TG 60:1

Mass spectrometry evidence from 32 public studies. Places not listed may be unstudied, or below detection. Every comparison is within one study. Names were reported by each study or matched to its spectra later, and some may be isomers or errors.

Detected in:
* blood plasma (Homo sapiens) [7 studies]
* blood serum (Homo sapiens) [4 studies]
* lung airways (Mus musculus) [2 studies]
* liver (Mus musculus) [2 studies]
* blood plasma (Rattus norvegicus) [2 studies]
* K562 cells (Homo sapiens) [1 study]
* BT-549 cells (Homo sapiens) [1 study]
* prostate (Homo sapiens) [1 study]
* 22Rv1 cells (Homo sapiens) [1 study]
* HCT116 cells (Homo sapiens) [1 study]
* HEK293T cells (Homo sapiens) [1 study]
* Hep3B cells (Homo sapiens) [1 study]
* A549 cells (Homo sapiens) [1 study]
* sciatic nerve (Mus musculus) [1 study]
* kidney (Mus musculus) [1 study]
* heart (Mus musculus) [1 study]
* inguinal adipose tissue (Mus musculus) [1 study]
* perigonadal adipose tissue (Mus musculus) [1 study]
* blood plasma (Mus musculus) [1 study]
* MC38 tumor (Mus musculus) [1 study]
* visceral adipose tissue (Mus musculus) [1 study]
* blood serum (Rattus norvegicus) [1 study]

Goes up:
* blood plasma of healthy adults in a meal-challenge crossover study; 2 h after GLA-rich meal vs fasting baseline: 2.2-fold (n=22)
* blood plasma of healthy adult volunteers; 2 h vs 0 h after a control-fat meal: 2.7-fold (n=20)
* blood plasma of healthy adult humans; 2 h vs 0 h after control fat meal: 4.3-fold (n=20)
* blood plasma of healthy adult humans; 2 h vs 0 h after gamma-linolenic acid fat meal: 3.2-fold (n=22)
* blood plasma of healthy adults; 2 h after GLA-rich borage oil meal vs before the meal: 3.4-fold (n=22)
* plasma of female mice with experimental autoimmune encephalomyelitis; lauric acid-rich diet vs normal chow, both with vehicle: 1.8-fold (n=9)
* blood plasma of rats fed a low-fat control diet; after meal vs before meal, control low-fat diet: 2.1-fold (n=10)
* blood plasma of rats fed a high-fat diet; after meal vs before meal, high-fat diet: 1.6-fold (n=10)
* human HCT 116 colon carcinoma cells; outer layer of 3D spheroid vs 2D monolayer: 4-fold (n=4)
* prostate tissue from prostate cancer patients; prostate cancer vs adjacent benign tissue: 1.9-fold (n=48)

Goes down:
* plasma of obese postmenopausal breast cancer survivors on the Ornish diet weight-loss program; 6 months vs baseline on the Ornish diet: 2.1-fold (n=10)
* blood plasma of Ldlr-/- mice fed a high-fat diet enriched in trans unsaturated fatty acids; myriocin vs no myriocin, both on trans-unsaturated high-fat diet: 2.4-fold (n=10)
* serum of adult male and female Sprague-Dawley rats; repeated closed-head impacts vs sham, 4 h after: 2.9-fold (n=11)
* human BT-549 breast cancer cells; eleostearic acid (25 µM, 8 h) vs vehicle, both with non-targeting siRNA: 1.9-fold (n=3)
* human BT-549 breast cancer cells; eleostearic acid (25 µM, 8 h) vs vehicle, both with ACSL1 siRNA: 2.2-fold (n=3)